== PF3D7_1353700 (Reactive oxygen species modulator 1, putative), Plasmodium falciparum ==

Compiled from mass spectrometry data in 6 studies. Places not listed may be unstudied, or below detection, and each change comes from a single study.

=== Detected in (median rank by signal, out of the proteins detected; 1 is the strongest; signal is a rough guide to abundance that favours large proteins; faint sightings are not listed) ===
- gametocytes [rank 850 of 4300 (1 study)]
- asexual blood stage (Plasmodium falciparum with Homo sapiens) [rank 1500 of 5900 (1 study)]
- cultured cells [rank 1300 of 3800 (2 studies, 1200 to 1400)]
- cultured cells (Plasmodium falciparum with Homo sapiens) [rank 1300 of 2500 (1 study)]
- stage V gametocytes [rank 1400 of 2300 (1 study)]

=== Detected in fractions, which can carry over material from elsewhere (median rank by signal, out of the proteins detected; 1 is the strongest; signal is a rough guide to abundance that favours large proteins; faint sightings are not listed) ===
- gametocytes, 45-60% sucrose fraction [rank 260 of 1700 (1 study)]
- gametocytes, 35-45% sucrose fraction [rank 280 of 1700 (1 study)]